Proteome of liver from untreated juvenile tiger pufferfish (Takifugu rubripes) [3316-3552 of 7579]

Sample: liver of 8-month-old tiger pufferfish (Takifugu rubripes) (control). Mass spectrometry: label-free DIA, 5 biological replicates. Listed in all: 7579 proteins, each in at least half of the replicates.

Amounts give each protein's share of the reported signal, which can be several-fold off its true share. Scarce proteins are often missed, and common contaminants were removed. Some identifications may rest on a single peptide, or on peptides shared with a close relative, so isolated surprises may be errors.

| rank | gene or accession | protein id | protein | share (ppm) | detected in |
| --- | --- | --- | --- | --- | --- |
| 3316 | elp3 | H2S4G6 | Elongator complex protein 3 | 20 | 5/5 |
| 3317 | LOC101068591 | A0A3B5KCI6 | Cytochrome c oxidase assembly protein COX15 homolog | 20 | 5/5 |
| 3318 | LOC101070704 | A0A674N5E4 | Phosphoglucomutase-like protein 5 | 20 | 5/5 |
| 3319 | dglucy | A0A674MQI1 | D-glutamate cyclase | 20 | 5/5 |
| 3320 | aspa | H2RVG4 | Aspartoacylase | 20 | 5/5 |
| 3321 | ACLY | H2TQH2 | ATP-citrate synthase | 20 | 5/5 |
| 3322 | LOC101063536 | A0A674NER6 | Probable global transcription activator SNF2L2 | 20 | 5/5 |
| 3323 | cln8 | H2TSX9 | CLN8 transmembrane ER and ERGIC protein | 20 | 5/5 |
| 3324 | commd1 | A0A3B5K7W2 | COMM domain-containing protein 1 | 20 | 5/5 |
| 3325 | mta2 | A0A674NFQ7 | Metastasis associated 1 family member 2 | 20 | 5/5 |
| 3326 | tent5c | H2S1S4 | Terminal nucleotidyltransferase 5C | 20 | 5/5 |
| 3327 | LOC101068962 | H2V9W2 | Retinol dehydrogenase 7-like | 20 | 5/5 |
| 3328 | mrpl53 | H2UKG1 | Large ribosomal subunit protein mL53 | 20 | 5/5 |
| 3329 | LOC101061685 | H2SXZ9 | Ras-related protein Rab-33B | 20 | 5/5 |
| 3330 | slc11 | H2U643 | Solute carrier family 11 protein | 20 | 5/5 |
| 3331 | pctp | H2S544 | Phosphatidylcholine transfer protein | 20 | 5/5 |
| 3332 | pbdc1 | A0A674MIP2 | Polysaccharide biosynthesis domain containing 1 | 20 | 5/5 |
| 3333 | cebpb | H2T199 | CCAAT enhancer binding protein beta | 20 | 5/5 |
| 3334 | LOC101075514 | A0A3B5KHP4 | Rho GTPase activating protein 17 | 20 | 5/5 |
| 3335 | fmr1 | A0A674N8X4 | FMRP translational regulator 1 | 20 | 5/5 |
| 3336 | TBC1D13 | H2U6J3 | TBC1 domain family member 13 | 20 | 5/5 |
| 3337 | SNTB2 | H2S1N5 | Syntrophin beta 2 | 20 | 5/5 |
| 3338 | A0A674NCE2 | A0A674NCE2 | Protein phosphatase 1, regulatory (inhibitor) subunit 1C | 20 | 4/5 |
| 3339 | TBC1D24 | H2UJG0 | TBC1 domain family member 24 | 20 | 5/5 |
| 3340 | ndufs5 | H2SW16 | NADH dehydrogenase [ubiquinone] iron-sulfur protein 5 | 20 | 5/5 |
| 3341 | H2RUF7 | H2RUF7 | WASH complex subunit 4 N-terminal domain-containing protein | 20 | 5/5 |
| 3342 | HSPA4L | H2T8F9 | Heat shock protein 4b | 20 | 4/5 |
| 3343 | A0A674MM79 | A0A674MM79 | Cytochrome P450, family 1, subfamily C, polypeptide 2 | 20 | 5/5 |
| 3344 | A0A674MC58 | A0A674MC58 | NACHT LRR and PYD domain-containing protein | 20 | 5/5 |
| 3345 | pelo | A0A674P927 | Protein pelota homolog | 20 | 5/5 |
| 3346 | LOC101065946 | A0A674N619 | Haloacid dehalogenase-like hydrolase domain-containing protein 2 | 20 | 5/5 |
| 3347 | pptc7 | A0A3B5K8P1 | Protein phosphatase | 20 | 5/5 |
| 3348 | LOC101077756 | A0A6D2XXV3 | Proteasome subunit beta | 20 | 5/5 |
| 3349 | H2TI84 | H2TI84 | Lipocalin 15 | 20 | 5/5 |
| 3350 | washc1 | H2UNX8 | WASH complex subunit 1 | 20 | 5/5 |
| 3351 | LOC101077529 | A0A674MY49 | peptidyl-tRNA hydrolase | 20 | 5/5 |
| 3352 | pudp | H2S633 | Pseudouridine 5'-phosphatase | 19 | 5/5 |
| 3353 | LOC101065972 | A0A3B5KBY7 | Iron-sulfur cluster assembly scaffold protein IscU-like | 19 | 5/5 |
| 3354 | TNFAIP3 | A0A3B5JWY3 | ubiquitinyl hydrolase 1 | 19 | 5/5 |
| 3355 | sugt1 | H2TES4 | SGT1 homolog, MIS12 kinetochore complex assembly cochaperone | 19 | 5/5 |
| 3356 | LOC101069572 | H2SWT0 | Eukaryotic translation initiation factor 4E type 2-like | 19 | 5/5 |
| 3357 | rcl1 | A0A674PA99 | RNA terminal phosphate cyclase like 1 | 19 | 5/5 |
| 3358 | LOC115250374 | H2SH94 | Complement component 1, s subcomponent | 19 | 5/5 |
| 3359 | lrsam1 | A0A674PF82 | Leucine rich repeat and sterile alpha motif containing 1 | 19 | 5/5 |
| 3360 | mrpl4 | H2T9P2 | Large ribosomal subunit protein uL4m | 19 | 5/5 |
| 3361 | niban1a | H2RXH4 | Niban apoptosis regulator 1a | 19 | 5/5 |
| 3362 | elapor1 | A0A674N2J3 | Endosome-lysosome associated apoptosis and autophagy regulator 1 | 19 | 5/5 |
| 3363 | LOC101070917 | H2T6F4 | Nucleophosmin | 19 | 5/5 |
| 3364 | wdr5 | H2SQ69 | WD repeat domain 5 | 19 | 5/5 |
| 3365 | mrps21 | A0A3B5K0G8 | Mitochondrial ribosomal protein S21 | 19 | 5/5 |
| 3366 | NUP188 | H2VC58 | Nucleoporin NUP188 | 19 | 5/5 |
| 3367 | sec16a | A0A674MBV4 | Protein transport protein sec16 | 19 | 5/5 |
| 3368 | DNAJA4 | H2U3P8 | DnaJ homolog subfamily A member 4 | 19 | 5/5 |
| 3369 | rpl29 | A0A674N5G7 | 60S ribosomal protein L29 | 19 | 5/5 |
| 3370 | tbc1d23 | A0A674MFN0 | TBC1 domain family member 23 | 19 | 5/5 |
| 3371 | A0A674MJR9 | A0A674MJR9 | NBAS subunit of NRZ tethering complex | 19 | 5/5 |
| 3372 | bco1 | H2T502 | Beta-carotene oxygenase 1 | 19 | 5/5 |
| 3373 | coq4 | A0A674MYP2 | Ubiquinone biosynthesis protein COQ4 homolog, mitochondrial | 19 | 5/5 |
| 3374 | LOC101061494 | A0A674MI51 | Protein phosphatase 1H | 19 | 5/5 |
| 3375 | hip1 | A0A674MHG4 | Huntingtin interacting protein 1 | 19 | 5/5 |
| 3376 | nrf1 | A0A3B5KQ35 | Nuclear respiratory factor 1 | 19 | 5/5 |
| 3377 | LOC101074292 | A0A3B5JWJ3 | GTP-binding protein 1 | 19 | 5/5 |
| 3378 | UPF2 | A0A674MN44 | UPF2 regulator of nonsense mediated mRNA decay | 19 | 5/5 |
| 3379 | LOC101079435 | A0A674P7S4 | Dihydropyrimidinase-related protein 2 | 19 | 5/5 |
| 3380 | ESYT2 | A0A674MJP7 | Extended synaptotagmin 2 | 19 | 5/5 |
| 3381 | A0A674P1K0 | A0A674P1K0 | Galectin | 19 | 5/5 |
| 3382 | klhdc4 | H2SSL3 | Kelch domain containing 4 | 19 | 5/5 |
| 3383 | A0A674MGU6 | A0A674MGU6 | Protein-serine/threonine kinase | 19 | 5/5 |
| 3384 | LOC101079108 | A0A674MZ81 | Lipid scramblase CLPTM1L | 19 | 5/5 |
| 3385 | ITGB2 | A0A674N3V9 | Integrin beta | 19 | 5/5 |
| 3386 | A0A3B5JUT4 | A0A3B5JUT4 | Pyridoxal kinase | 19 | 5/5 |
| 3387 | znf598 | H2RX96 | RING-type E3 ubiquitin transferase | 19 | 5/5 |
| 3388 | meak7 | H2SYM0 | MTOR-associated protein MEAK7 | 19 | 5/5 |
| 3389 | LOC101065336 | A0A674MM07 | Neurabin-1-like | 19 | 5/5 |
| 3390 | LOC101079061 | H2UK55 | Putative methyltransferase DDB_G0268948 | 19 | 5/5 |
| 3391 | H2TDX9 | H2TDX9 | Glyoxalase domain containing 5 | 19 | 5/5 |
| 3392 | A0A674MKT4 | A0A674MKT4 | Protein arginine methyltransferase 3 | 19 | 5/5 |
| 3393 | LOC115249213 | A0A674NT53 | UDP-glucuronosyltransferase 2B31-like | 19 | 5/5 |
| 3394 | glrx5 | A0A3B5KQR9 | Glutaredoxin 5 | 19 | 5/5 |
| 3395 | RDH13 | H2UNZ8 | Retinol dehydrogenase 13 | 19 | 5/5 |
| 3396 | A0A674MDF4 | A0A674MDF4 | NACHT domain-containing protein | 19 | 5/5 |
| 3397 | DXO | A0A3B5KK98 | Decapping nuclease | 19 | 5/5 |
| 3398 | LOC101065296 | H2ULK3 | Pleckstrin homology domain-containing family A member 7-like | 19 | 5/5 |
| 3399 | A0A674MPR7 | A0A674MPR7 | Serine/threonine-protein kinase 3 | 19 | 5/5 |
| 3400 | PPP2R2B | A0A674MFK4 | Serine/threonine-protein phosphatase 2A 55 kDa regulatory subunit B | 19 | 5/5 |
| 3401 | CHD3 | A0A674MGA3 | DNA helicase | 19 | 5/5 |
| 3402 | A0A674MXF6 | A0A674MXF6 | NACHT domain-containing protein | 19 | 5/5 |
| 3403 | CERS1 | H2TYB5 | Ceramide synthase 1 | 19 | 5/5 |
| 3404 | LOC101075218 | H2SRU9 | U8 snoRNA-decapping enzyme | 19 | 5/5 |
| 3405 | A0A674N0Q9 | A0A674N0Q9 | Ig-like domain-containing protein | 19 | 5/5 |
| 3406 | LOC101074592 | A0A674MZ04 | Differentially expressed in FDCP 6 homolog | 19 | 5/5 |
| 3407 | BAX | A0A3B5KB30 | BCL2 associated X, apoptosis regulator a | 19 | 5/5 |
| 3408 | LOC101062046 | H2SPA9 | Homocysteine S-methyltransferase YbgG-like | 19 | 5/5 |
| 3409 | OTC | A0A674PJU8 | ornithine carbamoyltransferase | 19 | 5/5 |
| 3410 | LOC105416530 | A0A3B5JX77 | Endoglin-like | 19 | 5/5 |
| 3411 | trmt61a | H2T538 | tRNA (adenine(58)-N(1))-methyltransferase catalytic subunit TRMT61A | 19 | 5/5 |
| 3412 | polb | H2UYD9 | DNA polymerase | 19 | 5/5 |
| 3413 | LOC101065558 | H2VAE3 | Guanine nucleotide-binding protein subunit alpha-13 | 19 | 5/5 |
| 3414 | exosc2 | A0A3B5KAV0 | Exosome component 2 | 19 | 5/5 |
| 3415 | si:dkey-10o6.2 | A0A674PRH2 | Si:dkey-10o6.2 | 19 | 5/5 |
| 3416 | sumo1 | A0A674MKB3 | Small ubiquitin-related modifier | 19 | 5/5 |
| 3417 | LOC101067025 | A0A3B5KL12 | Si:dkey-266m15.5 | 19 | 5/5 |
| 3418 | plgrkt | A0A3B5KCE8 | Plasminogen receptor with a C-terminal lysine | 19 | 5/5 |
| 3419 | mre11 | A0A674P6W9 | Double-strand break repair protein | 19 | 5/5 |
| 3420 | snap29 | H2U3Y0 | Synaptosomal-associated protein 29 | 19 | 5/5 |
| 3421 | A0A674N138 | A0A674N138 | Glycerol-3-phosphate acyltransferase 3 | 19 | 5/5 |
| 3422 | LOC105417643 | A0A3B5KQ63 | Protein piccolo-like | 19 | 5/5 |
| 3423 | LOC101065622 | A0A674NRL7 | Tyrosine-protein phosphatase non-receptor type | 19 | 5/5 |
| 3424 | cnot9 | H2SYI3 | CCR4-NOT transcription complex subunit 9 | 19 | 5/5 |
| 3425 | A0A674MLM8 | A0A674MLM8 | Sodium/potassium-transporting ATPase subunit alpha | 19 | 5/5 |
| 3426 | eif1ad | A0A674N5Z7 | Probable RNA-binding protein EIF1AD | 19 | 5/5 |
| 3427 | aif1l | A0A3B5K0M4 | Allograft inflammatory factor 1 like | 19 | 5/5 |
| 3428 | nup85 | H2TUD8 | Nuclear pore complex protein Nup85 | 19 | 5/5 |
| 3429 | mrpl52 | A0A674MPX6 | Large ribosomal subunit protein mL52 | 19 | 5/5 |
| 3430 | LOC101074756 | H2UH63 | Thrombospondin type-1 domain-containing protein 4-like | 19 | 5/5 |
| 3431 | dcakd | H2U8G3 | Dephospho-CoA kinase domain-containing protein | 19 | 5/5 |
| 3432 | LOC101066414 | A0A3B5KDN4 | F-box only protein 6-like | 19 | 5/5 |
| 3433 | A0A3B5K7C9 | A0A3B5K7C9 | NCBP2 antisense 2 (head to head) | 19 | 5/5 |
| 3434 | LOC101063580 | H2TZR9 | Syndecan | 19 | 5/5 |
| 3435 | A0A674MG36 | A0A674MG36 | RRP15-like protein | 19 | 5/5 |
| 3436 | A0A3B5K9I5 | A0A3B5K9I5 | C2H2-type domain-containing protein | 19 | 5/5 |
| 3437 | rnmt | H2RK13 | mRNA cap guanine-N7 methyltransferase | 19 | 5/5 |
| 3438 | ZFHX4 | H2RJP5 | Zinc finger homeobox 4 | 19 | 3/5 |
| 3439 | NAT8B | H2V7T6 | N-acetyltransferase 8 (putative) | 19 | 5/5 |
| 3440 | gp91phox | H2TYR4 | Cytochrome b-245 heavy chain | 19 | 5/5 |
| 3441 | wdr11 | A0A3B5KPG1 | WD repeat domain 11 | 19 | 5/5 |
| 3442 | numb | A0A674MJ53 | Protein numb homolog | 18 | 5/5 |
| 3443 | mars2 | Q90YI3 | Methionine--tRNA ligase, mitochondrial | 18 | 5/5 |
| 3444 | tapt1 | H2USE8 | Transmembrane anterior posterior transformation 1 | 18 | 5/5 |
| 3445 | mrpl9 | A0A674MN52 | Large ribosomal subunit protein bL9m | 18 | 5/5 |
| 3446 | rpe | A0A674NHQ2 | Ribulose-phosphate 3-epimerase | 18 | 5/5 |
| 3447 | polr1c | A0A674NCA1 | DNA-directed RNA polymerases I and III subunit RPAC1 | 18 | 5/5 |
| 3448 | vti1b | H2SE22 | Vesicle transport through interaction with t-SNAREs 1B | 18 | 5/5 |
| 3449 | LOC101071681 | A0A674NKN3 | Ceramide-1-phosphate transfer protein-like | 18 | 3/5 |
| 3450 | sap18 | H2T7L3 | Histone deacetylase complex subunit SAP18 | 18 | 5/5 |
| 3451 | ptpn6 | A0A674MLT2 | protein-tyrosine-phosphatase | 18 | 5/5 |
| 3452 | vbp1 | H2S6C4 | Prefoldin subunit 3 | 18 | 5/5 |
| 3453 | LOC101069808 | A0A674MW37 | Ataxin-2-like protein | 18 | 5/5 |
| 3454 | A0A3B5JZ82 | A0A3B5JZ82 | Uncharacterized protein | 18 | 4/5 |
| 3455 | eloc | A0A674M8N1 | Elongin-C | 18 | 5/5 |
| 3456 | acp6 | A0A674PDA4 | Acid phosphatase 6, lysophosphatidic | 18 | 5/5 |
| 3457 | rtf1 | A0A674MNB5 | RTF1 homolog, Paf1/RNA polymerase II complex component | 18 | 5/5 |
| 3458 | ccdc51 | A0A674MJE2 | Coiled-coil domain containing 51 | 18 | 5/5 |
| 3459 | LOC101066424 | A0A674NME8 | EMG1 N1-specific pseudouridine methyltransferase | 18 | 5/5 |
| 3460 | LOC101064968 | A0A3B5JV42 | Serine/arginine repetitive matrix protein 2-like | 18 | 5/5 |
| 3461 | chchd6 | H2U5Y7 | Coiled-coil-helix-coiled-coil-helix domain containing 6 | 18 | 5/5 |
| 3462 | nrbp1 | H2VAG7 | Nuclear receptor binding protein 1 | 18 | 5/5 |
| 3463 | seh1l | A0A3B5KH55 | SEH1 like nucleoporin | 18 | 5/5 |
| 3464 | YTHDF1 | A0A674MTC1 | YTH domain-containing family protein | 18 | 5/5 |
| 3465 | A0A674NWT9 | A0A674NWT9 | G protein pathway suppressor 2 | 18 | 5/5 |
| 3466 | SUPT5H | H2RZ98 | Transcription elongation factor SPT5 | 18 | 5/5 |
| 3467 | babam1 | A0A3B5KE12 | BRISC and BRCA1-A complex member 1 | 18 | 5/5 |
| 3468 | Vkorc1 | A0A674MB07 | vitamin-K-epoxide reductase (warfarin-sensitive) | 18 | 5/5 |
| 3469 | CERT1 | A0A674MJM2 | Collagen type IV alpha-3-binding protein-like | 18 | 5/5 |
| 3470 | GLG1 | A0A674PP43 | Golgi apparatus protein 1 | 18 | 5/5 |
| 3471 | LOC101070439 | A0A3B5K675 | WNK lysine deficient protein kinase 1b | 18 | 5/5 |
| 3472 | A0A674NJ06 | A0A674NJ06 | Ig-like domain-containing protein | 18 | 5/5 |
| 3473 | ncor2 | H2U1K7 | Nuclear receptor corepressor 2 | 18 | 5/5 |
| 3474 | trax | Q8AUM5 | Translin-associated protein X | 18 | 5/5 |
| 3475 | thoc7 | A0A674NAX2 | THO complex 7 | 18 | 5/5 |
| 3476 | snap23 | A0A3B5KI43 | Synaptosomal-associated protein | 18 | 5/5 |
| 3477 | LOC101072761 | H2UHS6 | U3 small nucleolar RNA-associated protein 14 homolog A-like | 18 | 5/5 |
| 3478 | oga | A0A674MH55 | O-GlcNAcase | 18 | 5/5 |
| 3479 | mkrn2 | Q5NU13 | E3 ubiquitin-protein ligase makorin-2 | 18 | 5/5 |
| 3480 | LOC101070568 | A0A674NSR8 | Antigen peptide transporter 2-like | 18 | 5/5 |
| 3481 | bms1 | A0A674MME3 | BMS1 ribosome biogenesis factor | 18 | 5/5 |
| 3482 | rdh14 | H2SH67 | Retinol dehydrogenase 14 | 18 | 5/5 |
| 3483 | strn3 | H2TV49 | Striatin, calmodulin binding protein 3 | 18 | 5/5 |
| 3484 | ANKRD28 | A0A674MW85 | Serine/threonine-protein phosphatase 6 regulatory ankyrin repeat subunit A | 18 | 5/5 |
| 3485 | LOC101068460 | A0A3B5K4L8 | Nuclear factor 1 | 18 | 5/5 |
| 3486 | A0A3B5KPX6 | A0A3B5KPX6 | UDP-N-acetylglucosamine transferase subunit ALG13 | 18 | 5/5 |
| 3487 | tmem115 | A0A674MWA3 | Transmembrane protein 115 | 18 | 5/5 |
| 3488 | nup160 | A0A674MHJ4 | Nucleoporin 160 | 18 | 5/5 |
| 3489 | A0A674NU26 | A0A674NU26 | Ig-like domain-containing protein | 18 | 5/5 |
| 3490 | LOC101072935 | A0A3B5KPW9 | poly(A)-specific ribonuclease | 18 | 5/5 |
| 3491 | A0A674P0P5 | A0A674P0P5 | Protein LTV1 homolog | 18 | 5/5 |
| 3492 | LOC101070550 | A0A674N0X0 | P2X purinoceptor | 18 | 5/5 |
| 3493 | LOC101076818 | H2SMY5 | EMILIN-1-like | 18 | 5/5 |
| 3494 | LOC101078637 | A0A3B5KDA9 | peptidylprolyl isomerase | 18 | 5/5 |
| 3495 | LOC101065388 | A0A674N449 | Amine oxidase | 18 | 5/5 |
| 3496 | stx8 | A0A3B5K6R6 | Syntaxin 8 | 18 | 5/5 |
| 3497 | cnot3 | A0A674MLV2 | CCR4-NOT transcription complex, subunit 3b | 18 | 5/5 |
| 3498 | SHPK | H2RPG7 | Sedoheptulokinase | 18 | 5/5 |
| 3499 | lamtor5 | A0A3B5K419 | Ragulator complex protein LAMTOR5 | 18 | 5/5 |
| 3500 | AKAP84 | Q9PWE9 | A-kinase anchor protein | 18 | 5/5 |
| 3501 | glyr1 | A0A674M980 | Cytokine-like nuclear factor N-PAC | 18 | 5/5 |
| 3502 | tp53i11 | A0A674P338 | Tumor protein p53-inducible protein 11 | 18 | 5/5 |
| 3503 | MAPK9 | A0A674NXG2 | Stress-activated protein kinase JNK | 18 | 5/5 |
| 3504 | A0A674MHU5 | A0A674MHU5 | VRK serine/threonine kinase 3 | 18 | 5/5 |
| 3505 | atxn2 | A0A3B5JZB5 | Ataxin 2 | 18 | 5/5 |
| 3506 | golga3 | A0A3B5K8L9 | Golgin A3 | 18 | 5/5 |
| 3507 | LOC101067805 | A0A674MSA7 | Cadherin-4 | 18 | 5/5 |
| 3508 | LOC101072040 | A0A674MJ53 | Protein numb homolog | 18 | 5/5 |
| 3509 | A0A674PEH5 | A0A674PEH5 | Gypsy retrotransposon integrase-like protein 1 | 18 | 5/5 |
| 3510 | nip7 | H2RK92 | 60S ribosome subunit biogenesis protein NIP7 homolog | 18 | 5/5 |
| 3511 | A0A3B5K3X2 | A0A3B5K3X2 | WASH complex subunit 5 | 18 | 5/5 |
| 3512 | p67phox | Q7T043 | p67phox protein | 18 | 5/5 |
| 3513 | UBE4A | A0A674MB69 | Ubiquitin conjugation factor E4 A | 18 | 5/5 |
| 3514 | qki | A0A674ND68 | QKI, KH domain containing RNA binding | 18 | 5/5 |
| 3515 | dis3l2 | A0A674P8S5 | DIS3-like exonuclease 2 | 18 | 5/5 |
| 3516 | aatf | H2RJK2 | Apoptosis antagonizing transcription factor | 18 | 5/5 |
| 3517 | gfg | A0A3B5K6G0 | Nucleoside diphosphate-linked moiety X motif 6 | 18 | 5/5 |
| 3518 | dnajc19 | H2SD72 | Mitochondrial import inner membrane translocase subunit TIM14 | 18 | 5/5 |
| 3519 | fam91a1 | A0A3B5JYH6 | Family with sequence similarity 91 member A1 | 18 | 5/5 |
| 3520 | USP24 | A0A674MJ62 | ubiquitinyl hydrolase 1 | 18 | 5/5 |
| 3521 | LOC101071319 | A0A674MUW6 | Erythrocyte band 7 integral membrane protein-like | 18 | 5/5 |
| 3522 | LOC101062333 | H2UJC7 | Pre-mRNA-processing factor 39-like | 18 | 5/5 |
| 3523 | A0A674NPW2 | A0A674NPW2 | CTR9 homolog, Paf1/RNA polymerase II complex component | 18 | 5/5 |
| 3524 | SLC39A8 | H2V7U9 | Zinc transporter ZIP8 | 18 | 5/5 |
| 3525 | cryzl1 | A0A3B5KE79 | Crystallin zeta like 1 | 18 | 5/5 |
| 3526 | ERG28 | A0A674MTB3 | Ergosterol biosynthesis 28 homolog | 18 | 5/5 |
| 3527 | mrps18b | H2UI50 | Small ribosomal subunit protein mS40 | 18 | 5/5 |
| 3528 | get4 | A4GWN3 | Golgi to ER traffic protein 4 homolog | 18 | 5/5 |
| 3529 | LOC101071127 | A0A674N5N0 | Proline-, glutamic acid- and leucine-rich protein 1 | 18 | 5/5 |
| 3530 | LOC101077423 | A0A674PBC3 | Ankyrin repeat and KH domain-containing protein 1-like | 18 | 5/5 |
| 3531 | A0A674NQX6 | A0A674NQX6 | peptidylprolyl isomerase | 18 | 5/5 |
| 3532 | gorasp1 | A0A674MCT0 | Golgi reassembly stacking protein 1 | 18 | 5/5 |
| 3533 | LOC101067317 | H2T857 | Luc7-like protein 3 | 18 | 5/5 |
| 3534 | utp11 | H2TFX3 | U3 small nucleolar RNA-associated protein 11 | 18 | 5/5 |
| 3535 | KPNA6 | A0A674MZC1 | Importin subunit alpha | 18 | 5/5 |
| 3536 | LOC101064553 | A0A674MFJ5 | Tyrosine-protein kinase | 18 | 5/5 |
| 3537 | nudt9 | H2SR41 | Nudix hydrolase 9 | 18 | 5/5 |
| 3538 | trip11 | A0A674MTU5 | Thyroid hormone receptor interactor 11 | 18 | 5/5 |
| 3539 | LOC101074103 | H2UWK6 | Transporter | 18 | 4/5 |
| 3540 | pdpk1 | H2USE9 | 3-phosphoinositide-dependent protein kinase 1 | 18 | 5/5 |
| 3541 | A0A674PE69 | A0A674PE69 | RRM domain-containing protein | 18 | 5/5 |
| 3542 | LOC101066717 | A0A674MBX5 | Solute carrier family 12 member 9-like | 18 | 5/5 |
| 3543 | zc3h14 | A0A674MR52 | Zinc finger CCCH domain-containing protein 14 | 18 | 5/5 |
| 3544 | LOC101063719 | A0A674MU45 | ANTXR like | 18 | 5/5 |
| 3545 | LOC101068879 | A0A674MWD0 | Polyadenylate-binding protein-interacting protein 2B | 18 | 5/5 |
| 3546 | tlr5 | A0A674PBL6 | TIR domain-containing protein | 18 | 5/5 |
| 3547 | A0A3B5K9W8 | A0A3B5K9W8 | Calcium uniporter protein | 18 | 5/5 |
| 3548 | atp2b4 | H2RQH9 | Cation-transporting P-type ATPase N-terminal domain-containing protein | 18 | 5/5 |
| 3549 | exosc8 | H2RUJ5 | Ribosomal RNA-processing protein 43 | 18 | 5/5 |
| 3550 | A0A674MP71 | A0A674MP71 | TBC1 domain containing kinase | 18 | 5/5 |
| 3551 | LOC101065862 | A0A3B5KL87 | Putative cytochrome P450 120 | 18 | 5/5 |
| 3552 | A0A674MA56 | A0A674MA56 | Ig-like domain-containing protein | 18 | 4/5 |